## Small ribosomal subunit protein eS28 (5568465), Aedes aegypti

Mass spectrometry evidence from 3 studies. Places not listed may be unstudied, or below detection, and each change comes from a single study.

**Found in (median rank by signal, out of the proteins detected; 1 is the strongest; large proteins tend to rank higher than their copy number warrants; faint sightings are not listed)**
- Aag-2 cells (Aedes aegypti with Chikungunya virus) | #27 of 1300 (1 study)
- Aag-2 cells | #34 of 1400 (1 study)
- midgut | #130 of 2900 (1 study)
- embryo (Aedes aegypti with Wolbachia pipientis) | #490 of 1000 (1 study)
- testis (Aedes aegypti with Wolbachia pipientis) | #1000 of 2400 (1 study)